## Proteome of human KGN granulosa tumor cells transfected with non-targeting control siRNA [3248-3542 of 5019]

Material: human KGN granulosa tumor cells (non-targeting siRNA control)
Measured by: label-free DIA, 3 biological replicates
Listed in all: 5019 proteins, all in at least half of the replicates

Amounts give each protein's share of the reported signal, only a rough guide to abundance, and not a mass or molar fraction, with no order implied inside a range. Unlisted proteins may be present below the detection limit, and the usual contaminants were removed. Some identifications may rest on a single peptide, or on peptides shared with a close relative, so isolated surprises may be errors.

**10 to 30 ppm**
ABHD16A (Phosphatidylserine lipase ABHD16A)
ABI2 (Abl interactor 2)
ABRAXAS2 (BRISC complex subunit Abraxas 2)
ACOT8 (Acyl-coenzyme A thioesterase 8)
AFDN (Afadin)
AK5 (Adenylate kinase isoenzyme 5)
ALG5 (Dolichyl-phosphate beta-glucosyltransferase)
ANO10 (Anoctamin-10)
AP4S1 (AP-4 complex subunit sigma-1)
APOBEC3C (DNA dC->dU-editing enzyme APOBEC-3C)
APOL3 (Apolipoprotein L3)
APP (Amyloid-beta precursor protein)
ARAP1 (Arf-GAP with Rho-GAP domain, ANK repeat and PH domain-containing protein 1)
ARHGAP35 (Rho GTPase-activating protein 35)
ARHGEF17 (Rho guanine nucleotide exchange factor 17)
ARHGEF40 (Rho guanine nucleotide exchange factor 40)
ARHGEF6 (Rho guanine nucleotide exchange factor 6)
ARMH3 (Armadillo-like helical domain-containing protein 3)
ARSB (Arylsulfatase B)
ASDURF (ASNSD1 upstream open reading frame protein)
ASMTL (Probable bifunctional dTTP/UTP pyrophosphatase/methyltransferase protein)
ATG16L1 (Autophagy-related protein 16-1)
ATL1 (Atlastin-1)
ATPAF2 (ATP synthase mitochondrial F1 complex assembly factor 2)
BAG5 (BAG family molecular chaperone regulator 5)
BSDC1 (BSD domain-containing protein 1)
C8orf33 (UPF0488 protein C8orf33)
CBLB (E3 ubiquitin-protein ligase CBL-B)
CC2D1A (Coiled-coil and C2 domain-containing protein 1A)
CCDC93 (Coiled-coil domain-containing protein 93)
CCM2 (Cerebral cavernous malformations 2 protein)
CCN2 (CCN family member 2)
CD2BP2 (CD2 antigen cytoplasmic tail-binding protein 2)
CDC16 (Cell division cycle protein 16 homolog)
CDC27 (Cell division cycle protein 27 homolog)
CDC42BPA (Serine/threonine-protein kinase MRCK alpha)
CDK11B (Cyclin-dependent kinase 11B)
CDK2 (Cyclin-dependent kinase 2)
CEP41 (Centrosomal protein of 41 kDa)
CERT1 (Ceramide transfer protein)
CHID1 (Chitinase domain-containing protein 1)
CHMP7 (Charged multivesicular body protein 7)
CHST3 (Carbohydrate sulfotransferase 3)
CLCN7 (H(+)/Cl(-) exchange transporter 7)
COG1 (Conserved oligomeric Golgi complex subunit 1)
COL5A2 (Collagen alpha-2(V) chain)
CPD (Carboxypeptidase D)
CPE (Carboxypeptidase E)
CPNE8 (Copine-8)
CPSF1 (Cleavage and polyadenylation specificity factor subunit 1)
CPSF2 (Cleavage and polyadenylation specificity factor subunit 2)
CRYZL1 (Quinone oxidoreductase-like protein 1)
CSNK1D (Casein kinase I isoform delta)
CTIF (CBP80/20-dependent translation initiation factor)
CUX1 (Protein CASP)
DCBLD2 (Discoidin, CUB and LCCL domain-containing protein 2)
DDX54 (ATP-dependent RNA helicase DDX54)
DDX56 (Probable ATP-dependent RNA helicase DDX56)
DDX60 (Probable ATP-dependent RNA helicase DDX60)
DENND4C (DENN domain-containing protein 4C)
DHPS (Deoxyhypusine synthase)
DNAJB12 (DnaJ homolog subfamily B member 12)
DNTTIP2 (Deoxynucleotidyltransferase terminal-interacting protein 2)
DOCK5 (Dedicator of cytokinesis protein 5)
DOP1B (Protein DOP1B)
DSCAML1 (Cell adhesion molecule DSCAML1)
DVL2 (Segment polarity protein dishevelled homolog DVL-2)
EDC3 (Enhancer of mRNA-decapping protein 3)
EEF2K (Eukaryotic elongation factor 2 kinase)
ELMOD2 (ELMO domain-containing protein 2)
EMC4 (ER membrane protein complex subunit 4)
EMC9 (ER membrane protein complex subunit 9)
ENPP4 (Bis(5'-adenosyl)-triphosphatase ENPP4)
EPB41L1 (Band 4.1-like protein 1)
ERCC1 (DNA excision repair protein ERCC-1)
ERCC2 (General transcription and DNA repair factor IIH helicase subunit XPD)
EXOC1 (Exocyst complex component 1)
EXOSC7 (Exosome complex component RRP42)
EXOSC8 (Exosome complex component RRP43)
FARS2 (Phenylalanine--tRNA ligase, mitochondrial)
FHL3 (Four and a half LIM domains protein 3)
FNBP1 (Formin-binding protein 1)
FXR2 (RNA-binding protein FXR2)
GABARAPL2 (Gamma-aminobutyric acid receptor-associated protein-like 2)
GADD45GIP1 (Large ribosomal subunit protein mL64)
GALM (Galactose mutarotase)
GAMT (Guanidinoacetate N-methyltransferase)
GEMIN6 (Gem-associated protein 6)
GGPS1 (Geranylgeranyl pyrophosphate synthase)
GHITM (Growth hormone-inducible transmembrane protein)
GLYR1 (Cytokine-like nuclear factor N-PAC)
GNB4 (Guanine nucleotide-binding protein subunit beta-4)
GOLGA7 (Golgin subfamily A member 7)
GOLM1 (Golgi membrane protein 1)
GOLM2 (Protein GOLM2)
GPN1 (GPN-loop GTPase 1)
GPT2 (Alanine aminotransferase 2)
H6PD (GDH/6PGL endoplasmic bifunctional protein)
HCCS (Holocytochrome c-type synthase)
HDDC2 (5'-deoxynucleotidase HDDC2)
HDHD3 (Haloacid dehalogenase-like hydrolase domain-containing protein 3)
HDHD5 (Haloacid dehalogenase-like hydrolase domain-containing 5)
HEXIM1 (Protein HEXIM1)
HIF1AN (Hypoxia-inducible factor 1-alpha inhibitor)
HLA-G (HLA class I histocompatibility antigen, alpha chain G)
HSPA14 (Heat shock 70 kDa protein 14)
HTT (Huntingtin)
HYCC1 (Hyccin)
IDH3G (Isocitrate dehydrogenase [NAD] subunit gamma, mitochondrial)
IFT25 (Intraflagellar transport protein 25 homolog)
IFT27 (Intraflagellar transport protein 27 homolog)
IGBP1 (Immunoglobulin-binding protein 1)
IMP3 (U3 small nucleolar ribonucleoprotein protein IMP3)
INTS3 (Integrator complex subunit 3)
IPO11 (Importin-11)
IPO13 (Importin-13)
IRF2BP2 (Interferon regulatory factor 2-binding protein 2)
ISOC1 (Isochorismatase domain-containing protein 1)
ITGA4 (Integrin alpha-4)
ITGA7 (Integrin alpha-7)
JAK1 (Tyrosine-protein kinase JAK1)
JUND (Transcription factor JunD)
KIAA0319L (Dyslexia-associated protein KIAA0319-like protein)
KIAA1217 (Sickle tail protein homolog)
KLC4 (Kinesin light chain 4)
LAMB2 (Laminin subunit beta-2)
LEMD3 (Inner nuclear membrane protein Man1)
LEO1 (RNA polymerase-associated protein LEO1)
LHFPL2 (LHFPL tetraspan subfamily member 2 protein)
LRCH1 (Leucine-rich repeat and calponin homology domain-containing protein 1)
LSG1 (Large subunit GTPase 1 homolog)
LTV1 (Protein LTV1 homolog)
LUC7L (Putative RNA-binding protein Luc7-like 1)
MAN1A1 (Mannosyl-oligosaccharide 1,2-alpha-mannosidase IA)
MANBA (Beta-mannosidase)
MANBAL (Protein MANBAL)
MBLAC2 (Acyl-coenzyme A thioesterase MBLAC2)
METTL1 (tRNA (guanine-N(7)-)-methyltransferase)
MFF (Mitochondrial fission factor)
MGST2 (Microsomal glutathione S-transferase 2)
MICAL3 ([F-actin]-monooxygenase MICAL3)
MICU2 (Calcium uptake protein 2, mitochondrial)
MON2 (Protein MON2 homolog)
MPG (DNA-3-methyladenine glycosylase)
MPHOSPH10 (U3 small nucleolar ribonucleoprotein protein MPP10)
MRPL30 (Large ribosomal subunit protein uL30m)
MRPL44 (Large ribosomal subunit protein mL44)
MRPS24 (Small ribosomal subunit protein uS3m)
MRRF (Ribosome-recycling factor, mitochondrial)
MSRB3 (Methionine-R-sulfoxide reductase B3)
MT-ND3 (NADH-ubiquinone oxidoreductase chain 3)
MTREX (Exosome RNA helicase MTR4)
NAGA (Alpha-N-acetylgalactosaminidase)
NCAPD2 (Condensin complex subunit 1)
NCAPG (Condensin complex subunit 3)
NCAPH (Condensin complex subunit 2)
NCBP3 (Nuclear cap-binding protein subunit 3)
NCOA5 (Nuclear receptor coactivator 5)
NDUFB5 (NADH dehydrogenase [ubiquinone] 1 beta subcomplex subunit 5, mitochondrial)
NELFA (Negative elongation factor A)
NFKB2 (Nuclear factor NF-kappa-B p100 subunit)
NGLY1 (Peptide-N(4)-(N-acetyl-beta-glucosaminyl)asparagine amidase)
NIP7 (60S ribosome subunit biogenesis protein NIP7 homolog)
NLRX1 (NLR family member X1)
NOL6 (Nucleolar protein 6)
NOP10 (H/ACA ribonucleoprotein complex subunit 3)
NOSIP (Nitric oxide synthase-interacting protein)
NTAN1 (Protein N-terminal asparagine amidohydrolase)
NUDT19 (Acyl-coenzyme A diphosphatase NUDT19)
NUP35 (Nucleoporin NUP35)
NUP85 (Nuclear pore complex protein Nup85)
ODR4 (Protein odr-4 homolog)
OSGEP (tRNA N6-adenosine threonylcarbamoyltransferase)
OTUD7B (OTU domain-containing protein 7B)
PAK4 (Serine/threonine-protein kinase PAK 4)
PBRM1 (Protein polybromo-1)
PCCB (Propionyl-CoA carboxylase beta chain, mitochondrial)
PDCD11 (Protein RRP5 homolog)
PDGFRB (Platelet-derived growth factor receptor beta)
PDPR (Pyruvate dehydrogenase phosphatase regulatory subunit, mitochondrial)
PELO (Protein pelota homolog)
PELP1 (Proline-, glutamic acid- and leucine-rich protein 1)
PES1 (Pescadillo homolog)
PLA2G15 (Lysosomal phospholipase A and acyltransferase)
PLCG1 (1-phosphatidylinositol 4,5-bisphosphate phosphodiesterase gamma-1)
PLRG1 (Pleiotropic regulator 1)
PLSCR1 (Phospholipid scramblase 1)
PLXDC2 (Plexin domain-containing protein 2)
PLXNA2 (Plexin-A2)
PNMA2 (Paraneoplastic antigen Ma2)
POLE3 (DNA polymerase epsilon subunit 3)
POLR2G (DNA-directed RNA polymerase II subunit RPB7)
POM121C (Nuclear envelope pore membrane protein POM 121C)
POTEF (POTE ankyrin domain family member F)
PPIE (Peptidyl-prolyl cis-trans isomerase E)
PPP1R12C (Protein phosphatase 1 regulatory subunit 12C)
PPP1R21 (Protein phosphatase 1 regulatory subunit 21)
PRKD1 (Serine/threonine-protein kinase D1)
PRSS23 (Serine protease 23)
PTPN14 (Tyrosine-protein phosphatase non-receptor type 14)
PYCARD (Apoptosis-associated speck-like protein containing a CARD)
PYGL (Glycogen phosphorylase, liver form)
QPCTL (Glutaminyl-peptide cyclotransferase-like protein)
RAB12 (Ras-related protein Rab-12)
RAB4B (Ras-related protein Rab-4B)
RAD21 (Double-strand-break repair protein rad21 homolog)
RANBP6 (Ran-binding protein 6)
RAP2C (Ras-related protein Rap-2c)
RASA3 (Ras GTPase-activating protein 3)
RAVER1 (Ribonucleoprotein PTB-binding 1)
RBM42 (RNA-binding protein 42)
RCL1 (RNA 3'-terminal phosphate cyclase-like protein)
RDH14 (Retinol dehydrogenase 14)
REPS1 (RalBP1-associated Eps domain-containing protein 1)
RETREG2 (Reticulophagy regulator 2)
RILPL1 (RILP-like protein 1)
RING1 (E3 ubiquitin-protein ligase RING1)
RIPK1 (Receptor-interacting serine/threonine-protein kinase 1)
RNF13 (E3 ubiquitin-protein ligase RNF13)
RNF214 (RING finger protein 214)
RRP8 (Ribosomal RNA-processing protein 8)
RSRC2 (Arginine/serine-rich coiled-coil protein 2)
RUFY3 (Protein RUFY3)
SARS2 (Serine--tRNA ligase, mitochondrial)
SCFD2 (Sec1 family domain-containing protein 2)
SEC23B (Protein transport protein Sec23B)
SFT2D3 (Vesicle transport protein SFT2C)
SIN3A (Paired amphipathic helix protein Sin3a)
SLC16A2 (Monocarboxylate transporter 8)
SLC25A10 (Mitochondrial dicarboxylate carrier)
SLC2A3 (Solute carrier family 2, facilitated glucose transporter member 3)
SLC30A9 (Proton-coupled zinc antiporter SLC30A9, mitochondrial)
SLC38A10 (Solute carrier family 38 member 10)
SLC39A1 (Zinc transporter ZIP1)
SLC9A1 (Sodium/hydrogen exchanger 1)
SLTM (SAFB-like transcription modulator)
SMNDC1 (Survival of motor neuron-related-splicing factor 30)
SMPD4 (Sphingomyelin phosphodiesterase 4)
SNX21 (Sorting nexin-21)
SNX7 (Sorting nexin-7)
SRC (Proto-oncogene tyrosine-protein kinase Src)
SRGAP2 (SLIT-ROBO Rho GTPase-activating protein 2)
SSH3 (Protein phosphatase Slingshot homolog 3)
SSU72 (RNA polymerase II subunit A C-terminal domain phosphatase SSU72)
STK25 (Serine/threonine-protein kinase 25)
SUPT5H (Transcription elongation factor SPT5)
SUPV3L1 (ATP-dependent RNA helicase SUPV3L1, mitochondrial)
SYT11 (Synaptotagmin-11)
TAB1 (TGF-beta-activated kinase 1 and MAP3K7-binding protein 1)
TAGLN3 (Transgelin-3)
TANC1 (Protein TANC1)
TAOK3 (Serine/threonine-protein kinase TAO3)
TBC1D10B (TBC1 domain family member 10B)
TBC1D20 (TBC1 domain family member 20)
TBC1D23 (TBC1 domain family member 23)
TBC1D5 (TBC1 domain family member 5)
TBC1D8B (TBC1 domain family member 8B)
TFAM (Transcription factor A, mitochondrial)
THOC2 (THO complex subunit 2)
TMEM106B (Transmembrane protein 106B)
TMEM222 (Transmembrane protein 222)
TMT1A (Thiol S-methyltransferase TMT1A)
TOP2A (DNA topoisomerase 2-alpha)
TOR1B (Torsin-1B)
TPD52 (Tumor protein D52)
TRAFD1 (TRAF-type zinc finger domain-containing protein 1)
TRIO (Triple functional domain protein)
TRIP10 (Cdc42-interacting protein 4)
TRIP4 (Activating signal cointegrator 1)
TSC22D2 (TSC22 domain family protein 2)
TSNAX (Translin-associated protein X)
TSPAN3 (Tetraspanin-3)
TSR2 (Pre-rRNA-processing protein TSR2 homolog)
TTC27 (Tetratricopeptide repeat protein 27)
TUBGCP2 (Gamma-tubulin complex component 2)
TXNIP (Thioredoxin-interacting protein)
U2SURP (U2 snRNP-associated SURP motif-containing protein)
UBE2F (NEDD8-conjugating enzyme UBE2F)
UBR1 (E3 ubiquitin-protein ligase UBR1)
UFSP2 (Ufm1-specific protease 2)
UQCC1 (Ubiquinol-cytochrome c reductase complex assembly factor 1)
USE1 (Vesicle transport protein USE1)
USP11 (Ubiquitin carboxyl-terminal hydrolase 11)
UTP15 (U3 small nucleolar RNA-associated protein 15 homolog)
VAC14 (Protein VAC14 homolog)
VCPIP1 (Deubiquitinating protein VCPIP1)
VPS35L (VPS35 endosomal protein-sorting factor-like)
VPS52 (Vacuolar protein sorting-associated protein 52 homolog)
VTI1A (Vesicle transport through interaction with t-SNAREs homolog 1A)
WBP11 (WW domain-binding protein 11)
YARS2 (Tyrosine--tRNA ligase, mitochondrial)
ZC3H14 (Zinc finger CCCH domain-containing protein 14)
ZCCHC8 (Zinc finger CCHC domain-containing protein 8)
ZDHHC5 (Palmitoyltransferase ZDHHC5)
ZNFX1 (NFX1-type zinc finger-containing protein 1)